Title: Solanum lycopersicum 40S ribosomal protein S15 (LOC101249784)

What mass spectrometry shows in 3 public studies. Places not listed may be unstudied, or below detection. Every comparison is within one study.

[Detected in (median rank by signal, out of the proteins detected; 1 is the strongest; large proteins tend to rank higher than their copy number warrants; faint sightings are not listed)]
  leaf	rank 190 of 2100 (1 study)
  stamen	rank 220 of 2100 (1 study)

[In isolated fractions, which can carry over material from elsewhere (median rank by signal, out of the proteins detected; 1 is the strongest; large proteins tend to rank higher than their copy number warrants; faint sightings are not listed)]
  phloem exudate	rank 440 of 1900 (1 study)